# Sus scrofa PX domain-containing protein (SNX5)

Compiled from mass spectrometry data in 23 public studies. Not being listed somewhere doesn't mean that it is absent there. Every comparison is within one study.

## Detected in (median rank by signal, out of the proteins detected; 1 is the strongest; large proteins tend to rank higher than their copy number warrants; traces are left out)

kidney	rank 350 of 3300 (1 study)
endometrium	rank 550 of 5100 (1 study)
pancreas	rank 1200 of 6500 (2 studies, 1100 to 1300)
lung	rank 1000 of 4200 (2 studies, 980 to 1100)
pancreatic ductal organoids	rank 1500 of 8300 (1 study)
granulosa cells	rank 1100 of 4300 (1 study)
pituitary gland	rank 1400 of 6400 (1 study)
duodenum	rank 1100 of 3500 (1 study)
stomach pylorus	rank 1000 of 3000 (1 study)
jejunum	rank 1100 of 3500 (1 study)
liver	rank 1200 of 3700 (2 studies, 1100 to 1300)
airway leukocytes	rank 1000 of 2400 (1 study)
IPEC-J2 cells	rank 920 of 2000 (1 study)
IPEC-J2 cells (Sus scrofa with Salmonella enterica)	rank 1000 of 2100 (1 study)
lung lower lobe	rank 1300 of 3200 (1 study)
lung upper lobe	rank 1200 of 2900 (1 study)
peripheral blood mononuclear cells	rank 1200 of 2800 (1 study)
anterior pituitary cells	rank 1800 of 6400 (1 study)
cerebral cortex	rank 1600 of 4600 (1 study)
caudate nucleus	rank 1700 of 5100 (1 study)
lung	rank 1600 of 4600 (1 study)
stomach fundus	rank 1300 of 2400 (1 study)
proximal colon	rank 1600 of 3500 (1 study)
distal colon	rank 1500 of 3200 (1 study)
breast	rank 1400 of 2200 (1 study)
fermented sausage (Sus scrofa with Lactococcus lactis)	rank 1300 of 1900 (1 study)
cecum	rank 1800 of 3500 (1 study)
artery	rank 1400 of 2100 (1 study)
skeletal muscle	rank 2000 of 3000 (1 study)

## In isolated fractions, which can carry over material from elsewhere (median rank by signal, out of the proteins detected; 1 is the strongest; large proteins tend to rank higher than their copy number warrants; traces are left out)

kidney, cytosol	rank 340 of 1600 (1 study)
seminal plasma, extracellular vesicles	rank 500 of 1700 (1 study)